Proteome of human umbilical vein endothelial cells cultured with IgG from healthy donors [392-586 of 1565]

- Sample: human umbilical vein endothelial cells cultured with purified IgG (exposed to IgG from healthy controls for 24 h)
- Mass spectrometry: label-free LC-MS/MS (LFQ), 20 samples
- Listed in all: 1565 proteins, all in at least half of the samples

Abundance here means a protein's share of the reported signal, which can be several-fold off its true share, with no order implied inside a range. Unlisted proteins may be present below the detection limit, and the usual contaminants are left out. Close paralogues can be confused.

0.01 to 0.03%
gene name	accession	protein
ACADVL	P49748	Very long-chain specific acyl-CoA dehydrogenase, mitochondrial
ACLY	P53396	ATP-citrate synthase
ACTR1A	P61163	Alpha-centractin
AHCY	P23526	Adenosylhomocysteinase
AKAP12	Q02952	A-kinase anchor protein 12
ALDH1A1	P00352	Aldehyde dehydrogenase 1A1
ANP32A	P39687	Acidic leucine-rich nuclear phosphoprotein 32 family member A
APEX1	P27695	DNA repair nuclease/redox regulator APEX1
APMAP	Q9HDC9	Adipocyte plasma membrane-associated protein
ARCN1	P48444	Coatomer subunit delta
ARF5	P84085	ADP-ribosylation factor 5
ARHGDIA	P52565	Rho GDP-dissociation inhibitor 1
ATL3	Q6DD88	Atlastin-3
ATP1A1	P05023	Sodium/potassium-transporting ATPase subunit alpha-1
ATP2A2	P16615	Sarcoplasmic/endoplasmic reticulum calcium ATPase 2
ATP5MK	Q96IX5	ATP synthase F(0) complex subunit k, mitochondrial
ATP5PF	P18859	ATP synthase peripheral stalk subunit F6, mitochondrial
ATP5PO	P48047	ATP synthase peripheral stalk subunit OSCP, mitochondrial
B4DQ92	B4DQ92	cDNA FLJ59379, highly similar to Hematopoietic lineage cell-specific protein
CAPN1	P07384	Calpain-1 catalytic subunit
CAPNS1	P04632	Calpain small subunit 1
CAPZA1	P52907	F-actin-capping protein subunit alpha-1
CCT3	P49368	T-complex protein 1 subunit gamma
CCT5	P48643	T-complex protein 1 subunit epsilon
CCT6A	P40227	T-complex protein 1 subunit zeta
CCT7	Q99832	T-complex protein 1 subunit eta
CD44	P16070	CD44 antigen
CD99	P14209	CD99 antigen
CNBP	P62633	CCHC-type zinc finger nucleic acid binding protein
CNN2	Q99439	Calponin-2
COL4A1	P02462	Collagen alpha-1(IV) chain
COLGALT1	Q8NBJ5	Procollagen galactosyltransferase 1
COPB1	P53618	Coatomer subunit beta
COPB2	P35606	Coatomer subunit beta'
CORO1C	Q9ULV4	Coronin-1C
COTL1	Q14019	Coactosin-like protein
CSTB	P04080	Cystatin-B
CTNNA1	P35221	Catenin alpha-1
CTTN	Q14247	Src substrate cortactin
CYB5R3	P00387	NADH-cytochrome b5 reductase 3
CYCS	P99999	Cytochrome c
DAD1	P61803	Dolichyl-diphosphooligosaccharide--protein glycosyltransferase subunit DAD1
DDOST	P39656	Dolichyl-diphosphooligosaccharide--protein glycosyltransferase 48 kDa subunit
DDX3X	A0A0D9SF53	RNA helicase
DDX5	P17844	Probable ATP-dependent RNA helicase DDX5
DHX9	Q08211	ATP-dependent RNA helicase A
DLD	P09622	Dihydrolipoyl dehydrogenase, mitochondrial
DYNC1H1	Q14204	Cytoplasmic dynein 1 heavy chain 1
ECE1	P42892	Endothelin-converting enzyme 1
ECHS1	P30084	Enoyl-CoA hydratase, mitochondrial
EFHD2	Q96C19	EF-hand domain-containing protein D2
EHD2	Q9NZN4	EH domain-containing protein 2
EHD4	Q9H223	EH domain-containing protein 4
EIF2S3/EIF2S3B	P41091	Eukaryotic translation initiation factor 2 subunit 3
EIF4H	Q15056	Eukaryotic translation initiation factor 4H
ELAVL1	Q15717	ELAV-like protein 1
EPRS1	P07814	Bifunctional glutamate/proline--tRNA ligase
ERH	P84090	Enhancer of rudimentary homolog
ERP29	P30040	Endoplasmic reticulum resident protein 29
ERP44	Q9BS26	Endoplasmic reticulum resident protein 44
ESD	P10768	S-formylglutathione hydrolase
FASN	P49327	Fatty acid synthase
FDPS	P14324	Farnesyl pyrophosphate synthase
FH	P07954	Fumarate hydratase, mitochondrial
FKBP3	Q00688	Peptidyl-prolyl cis-trans isomerase FKBP3
FN1	P02751	Fibronectin
FUBP1	Q96AE4	Far upstream element-binding protein 1
FUS	P35637	RNA-binding protein FUS
G3BP1	Q13283	Ras GTPase-activating protein-binding protein 1
GALNT1	Q10472	Polypeptide N-acetylgalactosaminyltransferase 1
GARS1	P41250	Glycine--tRNA ligase
GBE1	Q04446	1,4-alpha-glucan-branching enzyme
GLUD1/GLUD2	P00367	Glutamate dehydrogenase 1, mitochondrial
GNAS	Q5JWF2	Guanine nucleotide-binding protein G(s) subunit alpha isoforms XLas
GOT2	P00505	Aspartate aminotransferase, mitochondrial
GRN	P28799	Progranulin
GSN	P06396	Gelsolin
GSTO1	P78417	Glutathione S-transferase omega-1
H3BN98	H3BN98	40S ribosomal protein S15a
HADHB	P55084	Trifunctional enzyme subunit beta, mitochondrial
HMGA2	P52926	High mobility group protein HMGI-C
HNRNPAB	Q99729	Heterogeneous nuclear ribonucleoprotein A/B
HNRNPR	O43390	Heterogeneous nuclear ribonucleoprotein R
HNRNPUL2	Q1KMD3	Heterogeneous nuclear ribonucleoprotein U-like protein 2
HSD17B12	Q53GQ0	Very-long-chain 3-oxoacyl-CoA reductase
HSD17B4	P51659	Peroxisomal multifunctional enzyme type 2
HSPG2	P98160	Basement membrane-specific heparan sulfate proteoglycan core protein
IDH1	O75874	Isocitrate dehydrogenase [NADP] cytoplasmic
IDH2	P48735	Isocitrate dehydrogenase [NADP], mitochondrial
IFI16	Q16666	Gamma-interferon-inducible protein 16
IGF2BP3	O00425	Insulin-like growth factor 2 mRNA-binding protein 3
ILK	Q13418	Scaffold protein ILK
IMPDH2	P12268	Inosine-5'-monophosphate dehydrogenase 2
IQGAP1	P46940	Ras GTPase-activating-like protein IQGAP1
ITGA5	P08648	Integrin alpha-5
KHDRBS1	Q07666	KH domain-containing, RNA-binding, signal transduction-associated protein 1
KHSRP	Q92945	Far upstream element-binding protein 2
MACF1	H3BPE1	Microtubule actin crosslinking factor 1
MAPK1	P28482	Mitogen-activated protein kinase 1
MAPK3	P27361	Mitogen-activated protein kinase 3
MAPRE1	Q15691	Microtubule-associated protein RP/EB family member 1
MARCKSL1	P49006	MARCKS-related protein
MATR3	P43243	Matrin-3
MBOAT7	Q96N66	Membrane-bound acylglycerophosphatidylinositol O-acyltransferase MBOAT7
MYL12A/MYL12B/MYL9	P19105	Myosin regulatory light chain 12A
NCEH1	Q6PIU2	Neutral cholesterol ester hydrolase 1
NIBAN2	Q96TA1	Protein Niban 2
NUDC	Q9Y266	Nuclear migration protein nudC
P3H1	Q32P28	Prolyl 3-hydroxylase 1
PABPC1	P11940	Polyadenylate-binding protein 1
PAICS	P22234	Bifunctional phosphoribosylaminoimidazole carboxylase/phosphoribosylaminoimidazole succinocarboxamide synthetase
PDLIM5	Q96HC4	PDZ and LIM domain protein 5
PECAM1	P16284	Platelet endothelial cell adhesion molecule
PGD	P52209	6-phosphogluconate dehydrogenase, decarboxylating
PLOD1	Q02809	Procollagen-lysine,2-oxoglutarate 5-dioxygenase 1
PNP	P00491	Purine nucleoside phosphorylase
PODXL	O00592	Podocalyxin
PPP2R1A	P30153	Serine/threonine-protein phosphatase 2A 65 kDa regulatory subunit A alpha isoform
PRCP	P42785	Lysosomal Pro-X carboxypeptidase
PRDX6	P30041	Peroxiredoxin-6
PRKCSH	P14314	Glucosidase 2 subunit beta
PRPF19	Q9UMS4	Pre-mRNA-processing factor 19
PSMA1	P25786	Proteasome subunit alpha type-1
PSMA2	P25787	Proteasome subunit alpha type-2
PSMA3	P25788	Proteasome subunit alpha type-3
PSMA6	P60900	Proteasome subunit alpha type-6
PSMB3	P49720	Proteasome subunit beta type-3
PSMB5	P28074	Proteasome subunit beta type-5
PSMB6	P28072	Proteasome subunit beta type-6
PSMB7	Q99436	Proteasome subunit beta type-7
PSMC2	P35998	26S proteasome regulatory subunit 7
PSMC5	P62195	26S proteasome regulatory subunit 8
PSMD11	O00231	26S proteasome non-ATPase regulatory subunit 11
PSMD6	Q15008	26S proteasome non-ATPase regulatory subunit 6
PSME1	Q06323	Proteasome activator complex subunit 1
Q53GL6	Q53GL6	cDNA FLJ77421, highly similar to Homo sapiens autoantigen p542 mRNA
RAB10	P61026	Ras-related protein Rab-10
RAB11A/RAB11B	P62491	Ras-related protein Rab-11A
RAB14	P61106	Ras-related protein Rab-14
RAD23B	P54727	UV excision repair protein RAD23 homolog B
RANBP1	P43487	Ran-specific GTPase-activating protein
RCN1	Q15293	Reticulocalbin-1
REEP5	Q00765	Receptor expression-enhancing protein 5
RHOG	P84095	Rho-related GTP-binding protein RhoG
RNH1	P13489	Ribonuclease inhibitor
RPL24	P83731	Large ribosomal subunit protein eL24
RPL27A	P46776	Large ribosomal subunit protein uL15
RPL29	P47914	Large ribosomal subunit protein eL29
RPLP1	P05386	Large ribosomal subunit protein P1
RPN2	P04844	Dolichyl-diphosphooligosaccharide--protein glycosyltransferase subunit 2
RPS15A	P62244	Small ribosomal subunit protein uS8
RPS21	P63220	Small ribosomal subunit protein eS21
RRAS	P10301	Ras-related protein R-Ras
RUVBL2	Q9Y230	RuvB-like 2
SCARB2	Q14108	Lysosome membrane protein 2
SCP2	P22307	Sterol carrier protein 2
SEC61B	P60468	Protein transport protein Sec61 subunit beta
SEPTIN2	Q15019	Septin-2
SEPTIN7	Q16181	Septin-7
SERBP1	Q8NC51	SERPINE1 mRNA-binding protein 1
SERPINE1	P05121	Plasminogen activator inhibitor 1
SHMT2	P34897	Serine hydroxymethyltransferase, mitochondrial
SLC25A11	Q02978	Mitochondrial 2-oxoglutarate/malate carrier protein
SND1	Q7KZF4	Staphylococcal nuclease domain-containing protein 1
SNRPD3	P62318	Small nuclear ribonucleoprotein Sm D3
SP100	P23497	Nuclear autoantigen Sp-100
SPCS1	Q9Y6A9	Signal peptidase complex subunit 1
SPTBN1	Q01082	Spectrin beta chain, non-erythrocytic 1
SRI	P30626	Sorcin
SRSF1	Q07955	Serine/arginine-rich splicing factor 1
SRSF7	Q16629	Serine/arginine-rich splicing factor 7
SSB	P05455	Lupus La protein
SSR4	P51571	Translocon-associated protein subunit delta
STOM	P27105	Stomatin
STRAP	Q9Y3F4	Serine-threonine kinase receptor-associated protein
STT3A	P46977	Dolichyl-diphosphooligosaccharide--protein glycosyltransferase subunit STT3A
SUCLG1	P53597	Succinate--CoA ligase [ADP/GDP-forming] subunit alpha, mitochondrial
SULT1B1	O43704	Sulfotransferase 1B1
SYNCRIP	O60506	Heterogeneous nuclear ribonucleoprotein Q
TAF15	Q92804	TATA-binding protein-associated factor 2N
TLN2	Q9Y4G6	Talin-2
TMED2	Q15363	Transmembrane emp24 domain-containing protein 2
TMED7	Q9Y3B3	Transmembrane emp24 domain-containing protein 7
TPP1	O14773	Tripeptidyl-peptidase 1
TPT1	P13693	Translationally-controlled tumor protein
TRIM28	Q13263	Transcription intermediary factor 1-beta
TXNRD1	Q16881	Thioredoxin reductase 1, cytoplasmic
UBA1	P22314	Ubiquitin-like modifier-activating enzyme 1
UBE2N	P61088	Ubiquitin-conjugating enzyme E2 N
UQCRC1	P31930	Cytochrome b-c1 complex subunit 1, mitochondrial
UQCRC2	P22695	Cytochrome b-c1 complex subunit 2, mitochondrial
VAPA	Q9P0L0	Vesicle-associated membrane protein-associated protein A
WARS1	P23381	Tryptophan--tRNA ligase, cytoplasmic
XRCC5	P13010	X-ray repair cross-complementing protein 5
XRCC6	P12956	X-ray repair cross-complementing protein 6